Title: PA2953 Electron transfer flavoprotein-ubiquinone oxidoreductase, Pseudomonas aeruginosa

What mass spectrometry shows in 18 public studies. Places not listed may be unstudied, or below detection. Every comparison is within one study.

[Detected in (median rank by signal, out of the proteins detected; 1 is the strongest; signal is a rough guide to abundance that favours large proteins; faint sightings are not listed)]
- cultured cells; no. 280 of 2300 (12 studies, middle half 190 to 430)
- cultured cells (Pseudomonas aeruginosa with Pseudomonas phage phiKZ); no. 340 of 3000 (2 studies, 220 to 460)
- intracellular in epithelial cells (Pseudomonas aeruginosa with Homo sapiens); no. 640 of 4200 (1 study)
- cultured cells (Pseudomonas aeruginosa with Pseudomonas phage WCHPA-P1); no. 630 of 3400 (1 study)

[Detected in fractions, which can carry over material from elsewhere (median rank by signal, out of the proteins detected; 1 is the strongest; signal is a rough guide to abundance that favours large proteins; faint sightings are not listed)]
- cultured cells, membranes; no. 230 of 3600 (1 study)
- cultured cells, extracellular vesicles; no. 230 of 1500 (2 studies, 210 to 250)
- cultured cells, soluble fraction; no. 360 of 2200 (1 study)